## Acetylglutamine

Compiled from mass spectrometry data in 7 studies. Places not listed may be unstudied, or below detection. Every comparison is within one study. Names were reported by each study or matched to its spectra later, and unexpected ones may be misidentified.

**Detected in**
* blood serum (Mus musculus)  2 studies
* pulmonary artery smooth muscle cells (Homo sapiens)  1 study
* liver (Mus musculus)  1 study
* kidney (Mus musculus)  1 study
* tachyzoites (Toxoplasma gondii)  1 study

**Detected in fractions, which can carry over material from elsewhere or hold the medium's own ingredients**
* culture medium (Mus musculus)  1 study
* reactor water, culture medium (microbial community)  1 study

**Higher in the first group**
* serum of adult male CD2F1 mice bearing C26 colon carcinoma tumors; ad libitum vs isocaloric feeding, both non-cachectic C26: 1.6× (n=10)

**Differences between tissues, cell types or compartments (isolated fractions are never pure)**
* Mus musculus; kidney vs liver: 3.1× lower (n=3)